**Nup35 – Nucleoporin Nup35 in Drosophila melanogaster [Q9VWS2]**

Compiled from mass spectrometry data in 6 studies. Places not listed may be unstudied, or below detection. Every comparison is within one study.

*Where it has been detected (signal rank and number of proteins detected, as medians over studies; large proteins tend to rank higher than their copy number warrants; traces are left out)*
- S2R+ cells  rank 2200 of 4200 (1 study)
- head  rank 3800 of 5800 (2 studies, 3400 to 4200)

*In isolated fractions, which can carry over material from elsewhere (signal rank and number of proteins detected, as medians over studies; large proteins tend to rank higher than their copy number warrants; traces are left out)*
- embryo, nuclear matrix  rank 82 of 1300 (1 study)
- embryo, nucleus  rank 250 of 3600 (1 study)
- Kc167 cells, nucleus  rank 720 of 3600 (1 study)